Transducin beta-like protein 3 (Tbl3), Rattus norvegicus

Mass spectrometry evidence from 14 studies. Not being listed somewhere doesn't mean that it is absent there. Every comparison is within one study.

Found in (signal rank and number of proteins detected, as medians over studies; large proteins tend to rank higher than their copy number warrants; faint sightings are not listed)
- heart primordium — no. 1200 of 7200 (1 study)
- primitive heart tube — no. 1600 of 7100 (1 study)
- INS-1 832/13 cells — no. 1300 of 3200 (1 study)
- astrocytes — no. 1800 of 3700 (1 study)
- NR8383 cells — no. 2400 of 6000 (1 study)
- prostate — no. 2500 of 3900 (1 study)
- cardiomyocytes — no. 3200 of 5500 (1 study)
- INS-1 cells — no. 3500 of 5000 (1 study)
- bone marrow mesenchymal stromal cells — no. 4200 of 7300 (1 study)
- neurointermediate lobe of pituitary — no. 4700 of 7000 (1 study)
- heart — no. 4600 of 6700 (1 study)
- INS-1E cells — no. 6000 of 10000 (1 study)

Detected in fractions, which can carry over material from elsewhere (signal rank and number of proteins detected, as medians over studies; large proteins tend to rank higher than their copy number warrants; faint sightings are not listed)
- L6 myoblasts, membranes — no. 1700 of 6200 (1 study)
- INS-1E cells, nucleus — no. 2400 of 9300 (1 study)

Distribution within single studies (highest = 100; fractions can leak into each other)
- fractions of INS-1E cells: nucleus 100, membranes 17, whole 15, cytoplasm 4

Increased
- bile acid diet (1% w/w, 10 days) vs control diet — colonic epithelial cells isolated from male Wistar Munich rats — 1.3× (n=5)
- Tbx18 transduction vs GFP transduction — neonatal rat ventricular myocytes in culture — 1.5× (n=5)

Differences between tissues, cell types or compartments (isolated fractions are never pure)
- nucleus vs total lysate — Rattus norvegicus INS-1E cells — 6.3× higher (n=3)